## Staphylococcus aureus SAOUHSC_02033 (Phage tape measure protein) [Q2FX65]

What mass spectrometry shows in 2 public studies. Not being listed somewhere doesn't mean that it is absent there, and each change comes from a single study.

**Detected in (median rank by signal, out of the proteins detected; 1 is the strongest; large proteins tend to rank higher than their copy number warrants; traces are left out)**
* cultured cells	rank 970 of 1600 (1 study)

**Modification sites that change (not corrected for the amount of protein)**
* T53 phosphorylation (Q2FX65): stp deletion vs wild type, in Staphylococcus aureus cultures exposed to acidic DMEM: 3.3-fold lower (n=4)
* T53 phosphorylation (Q2FX65): pknB deletion vs wild type, in Staphylococcus aureus cultures exposed to acidic DMEM: 2-fold higher (n=4)